Mus musculus Adipoq, Adiponectin

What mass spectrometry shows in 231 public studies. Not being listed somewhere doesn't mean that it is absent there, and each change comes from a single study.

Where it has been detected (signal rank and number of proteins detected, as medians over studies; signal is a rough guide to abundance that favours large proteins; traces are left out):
visceral adipose tissue  #38 of 6300 (2 studies, 29 to 47)
subcutaneous adipose tissue  #90 of 6200 (2 studies, 87 to 93)
gonadal adipose tissue  #100 of 6400 (1 study)
3T3-L1 adipocytes  #69 of 2200 (1 study)
adipose tissue  #140 of 6500 (1 study)
superior mesenteric artery  #89 of 2400 (1 study)
ascites  #76 of 1500 (2 studies, 75 to 76)
subcutaneous white adipose tissue  #180 of 6100 (3 studies, 78 to 260)
thoracic aorta  #200 of 7900 (1 study)
gonadal white adipose tissue  #82 of 1000 (1 study)
skeletal muscle endothelial cells  #100 of 810 (1 study)
blood serum  #97 of 680 (4 studies, 53 to 180)
efferent mesenteric lymph  #80 of 350 (1 study)
blood plasma  #93 of 440 (19 studies, middle half 66 to 100)
aorta  #280 of 3600 (5 studies, 160 to 640)
blood plasma (Mus musculus with Candida albicans)  #110 of 450 (1 study)
heart endothelial cells  #140 of 820 (1 study)
afferent mesenteric lymph  #92 of 330 (1 study)
paw skin  #430 of 6900 (2 studies, 370 to 480)
gonadal white adipocytes  #470 of 7600 (1 study)
aortic root  #270 of 2400 (1 study)
peritoneal fluid  #78 of 160 (1 study)
left ventricle  #470 of 4700 (4 studies, 300 to 770)
bronchoalveolar lavage fluid  #300 of 1900 (2 studies, 240 to 360)
soleus muscle  #450 of 4200 (7 studies, 220 to 1000)
brown adipose tissue  #470 of 3800 (12 studies, middle half 330 to 850)
aortic arch  #300 of 1300 (2 studies, 240 to 360)
epididymal white adipose tissue  #560 of 4600 (4 studies, 100 to 730)
gastrocnemius muscle  #460 of 3100 (6 studies, 340 to 1100)
back skin dermis  #370 of 1900 (1 study)
right ventricle  #640 of 4800 (4 studies, 350 to 3300)
carotid artery  #160 of 300 (1 study)
heart  #600 of 3600 (33 studies, middle half 460 to 1100)
heart infarct border zone  #570 of 2900 (1 study)
rectus femoris muscle  #560 of 2700 (1 study)
skeletal muscle fibers  #380 of 1200 (2 studies, 380 to 390)
skeletal muscle  #650 of 3300 (15 studies, middle half 610 to 1200)
lymph node fibroblastic reticular cells  #660 of 2800 (1 study)
skin  #670 of 2600 (4 studies, 240 to 1200)
tibialis anterior muscle  #600 of 2000 (3 studies, 410 to 910)
sciatic nerve  #1100 of 6400 (5 studies, 1100 to 1600)
C2C12 myotubes  #830 of 3700 (4 studies, 260 to 2000)
heart left ventricle  #650 of 2200 (6 studies, 290 to 1800)
right atrium  #1200 of 5500 (2 studies, 360 to 2000)
synovial fluid  #700 of 2000 (1 study)
ear dermis  #720 of 2000 (1 study)
back skin  #1000 of 3600 (1 study)
urine  #640 of 1300 (2 studies, 210 to 1100)
cecal submucosal edema  #810 of 2100 (1 study)
prostate  #1000 of 3100 (2 studies)
lung  #1600 of 6000 (16 studies, middle half 960 to 3000)
quadriceps muscle  #1100 of 3100 (3 studies, 760 to 1500)
left atrium  #1500 of 5300 (2 studies, 350 to 2600)
saliva  #1100 of 2700 (1 study)
cecum  #1400 of 4200 (1 study)
circle of Willis  #1400 of 4000 (1 study)
muscle-tendon junction  #1300 of 3400 (1 study)
triceps brachii muscle  #1000 of 2000 (1 study)
tendon  #1400 of 3000 (2 studies, 1000 to 1700)
cerebrospinal fluid  #1100 of 1800 (1 study)
muscle  #1600 of 3500 (2 studies, 1100 to 2000)
diaphragm  #2100 of 6100 (1 study)
mesangial cells  #1600 of 3500 (1 study)
stomach  #2400 of 7700 (3 studies, 1900 to 2800)
colon (Mus musculus with Citrobacter rodentium)  #2000 of 4700 (1 study)
bone marrow  #2600 of 7600 (2 studies, 2400 to 2800)
cardiomyocytes  #1900 of 3900 (2 studies, 780 to 3000)
distal colon  #2400 of 6000 (1 study)
peripheral nerve  #1700 of 2900 (1 study)
colon  #2100 of 4400 (8 studies, middle half 1500 to 2500)
jejunum  #2800 of 7600 (2 studies, 1200 to 4500)
glomerular endothelial cells  #2200 of 4000 (1 study)
pancreas  #3100 of 7400 (2 studies, 2900 to 3300)
sublingual gland  #2300 of 3900 (1 study)
proximal colon  #2900 of 5900 (1 study)
intestine  #3300 of 7800 (2 studies, 2300 to 4400)
thymus  #3400 of 7900 (2 studies, 2600 to 4200)
forepaw  #2300 of 3500 (1 study)
primary neurons  #3900 of 9200 (1 study)
kidney  #3300 of 6300 (12 studies, middle half 2300 to 3800)
submandibular gland  #2600 of 3900 (1 study)
lung neutrophils  #2600 of 3800 (1 study)
liver  #3400 of 6000 (21 studies, middle half 2600 to 3600)
ileum  #3700 of 6100 (1 study)
small intestine  #4100 of 6900 (1 study)
large intestine  #4200 of 7300 (1 study)
spleen  #4500 of 8100 (5 studies, 2000 to 5500)
forebrain  #4400 of 7600 (1 study)
pelvis  #4100 of 6100 (1 study)
splenic red pulp macrophages  #4200 of 6400 (1 study)
glomerulus  #4200 of 6100 (3 studies, 1100 to 4700)
dorsal root ganglion  #5100 of 8800 (2 studies, 3900 to 6300)
kidney glomerulus  #5700 of 8800 (1 study)
embryonic fibroblasts  #5900 of 8800 (1 study)
glomeruli  #6400 of 9700 (1 study)

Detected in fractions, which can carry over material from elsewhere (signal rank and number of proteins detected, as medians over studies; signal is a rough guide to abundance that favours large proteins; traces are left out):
brown adipocytes, mitochondria  #56 of 3200 (1 study)
tail tendon, soluble fraction  #88 of 2600 (1 study)
adipocytes, extracellular vesicles  #85 of 1800 (1 study)
tail tendon, high salt/SDS extract  #70 of 1100 (1 study)
blood plasma, depleted of abundant proteins  #49 of 180 (1 study)
blood serum, depleted of abundant proteins  #110 of 780 (3 studies, 100 to 650)
blood plasma, extracellular vesicles (Mus musculus with Homo sapiens with Plasmodium vivax)  #62 of 250 (1 study)
heart, amyloid fibrils  #92 of 310 (1 study)
gonadal white adipocytes, culture medium  #460 of 6900 (1 study)
blood serum, HDL  #160 of 610 (1 study)
C2C12 myotubes, culture medium  #250 of 1200 (1 study)
dental epithelium, nucleus  #410 of 2000 (1 study)
brown adipose tissue, mitochondria  #370 of 1500 (1 study)
heart left ventricle, soluble fraction  #960 of 3800 (1 study)
heart, membranes  #1000 of 3800 (2 studies, 680 to 1300)
brain microvessels, microvascular fragments  #2100 of 9100 (1 study)

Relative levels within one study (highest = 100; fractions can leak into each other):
right atrium 100, left atrium 66, right ventricle 24, left ventricle 12
gonadal adipose tissue 100, subcutaneous white adipose tissue 49, heart 34, skeletal muscle 30, down to brain 1
paw skin 100, sciatic nerve 42, dorsal root ganglion 7

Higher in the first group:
adenine-induced chronic kidney disease vs control diet, both vehicle-treated [tibial bone marrow of adult male C57BL/6JCrl mice]: 1.7x (n=5)
high-fat diet vs normal chow diet [interscapular brown adipose tissue of mice]: 1.3x (n=4)
treated vs untreated [distal colon of mice]: 1.6x (n=8)
high-fat diet-induced obesity vs chow-fed control [inguinal white adipose tissue of adult male C57BL/6J mice]: 2.6x (n=5)
NPLC0393 vs no NPLC0393, both with CCl4 [liver of male C57BL/6 mice]: 1.3x (n=3)
liver-specific Lonp1 knockout vs wild type [liver of mice]: 1.6x (n=3)
14-week-old vs 4-week-old females [sciatic nerve of C57BL/6J mice]: 1.5x (n=3)
proximal tubule megalin deletion vs Cre-negative control, before cardiac arrest and CPR [24 h urine collections from adult LRP2(fl/fl);apoE-Cre mice]: 20x (n=2)

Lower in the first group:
Lactobacillus reuteri lysate vs untreated, day 8 of differentiation [3T3-L1 adipocytes differentiated in culture]: 3.4x (n=4)
Candida albicans infection vs naive, in wild-type mice [blood plasma of C57BL/6J wild-type mice]: 1.8x (n=6)
Candida albicans infection vs naive, in TCRα-deficient mice [blood plasma of TCRα-deficient mice]: 1.7x (n=6)
yeast infection (72 h) vs naive, in wild-type mice [blood plasma of 8-week-old C57BL/6J wild-type mice]: 1.8x (n=6)
yeast infection (72 h) vs naive, in TCRα-knockout mice [blood plasma of 8-week-old TCRα-knockout mice]: 1.7x (n=6)
rapamycin vs control [blood plasma of UM-HET3 mice]: 2x (n=26)
5 days after Trypanosoma brucei brucei infection vs before infection, in control Black mice [blood plasma of C57BL/6 (Black) mice]: 4x (n=4)
5 days after Trypanosoma brucei brucei infection vs before infection, in haptoglobin-knockout mice [blood plasma of haptoglobin-knockout mice]: 2.1x (n=4)
12 days after Trypanosoma brucei brucei infection vs before infection, in control Black mice [blood plasma of C57BL/6 (Black) mice]: 4.9x (n=3)
12 days after Trypanosoma brucei brucei infection vs before infection, in haptoglobin-knockout mice [blood plasma of haptoglobin-knockout mice]: 2x (n=3)
malaria-associated ARDS at 7 days post-infection vs uninfected control [TCA/acetone-precipitated serum of adult male DBA/2 mice]: 4.1x (n=4)
malaria-associated ARDS at 9 days post-infection vs uninfected control [TCA/acetone-precipitated serum of adult male DBA/2 mice]: 2.5x (n=4)
Mtch2 siRNA knockdown vs control siRNA [mitochondria isolated from immortalized mouse brown adipocytes differentiated in culture]: 1.5x (n=4)
12 weeks high-fat diet vs chow diet, in wild type [brown adipose tissue of mice]: 1.4x (n=4)
8 weeks high-fat diet vs 8 weeks regular chow [epididymal visceral white adipose tissue of mice]: 12x (n=5)
4 weeks high-fat diet then 4 weeks chow vs 8 weeks regular chow [epididymal visceral white adipose tissue of mice]: 8.5x (n=5)
medium from Atg7 knockout adipocytes vs medium from wild type adipocytes, both on high-fat diet [medium conditioned for 24 h by gonadal white adipose tissue adipocytes from high-fat-diet-fed mice]: 3.3x (n=4)
heterozygous Chchd10 mutant knock-in vs wild type [heart tissue of mice]: 1.4x (n=4)
cardiac-specific Cox10 knockout vs wild type [heart of young mice]: 1.4x (n=5)
hepatocyte Tsc1 knockout vs wild type [livers of adult female mice after 24 h fasting]: 1.4x (n=4)
hepatocyte Tsc1 knockout with RagA GTP vs wild type [livers of adult female mice after 24 h fasting]: 2.1x (n=4)
smooth muscle-specific LRP1 knockout vs wild type [superior mesenteric artery of 14-week-old mice]: 2.2x (n=4)
oim/oim vs wild type, C57BL/6J background [tail tendon of 18-week-old female C57BL/6J mice, high-salt and SDS extract fraction]: 3.5x (n=3)

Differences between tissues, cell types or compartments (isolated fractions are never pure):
left atrium vs left ventricle [heart tissue of mice]: 4.9x higher (n=3)
lung vs liver, ZT7 [Mus musculus nuclear extract]: quantified only in Lung ZT7 (n=3)
right atrium vs right ventricle [heart tissue of mice]: 4.1x higher (n=3)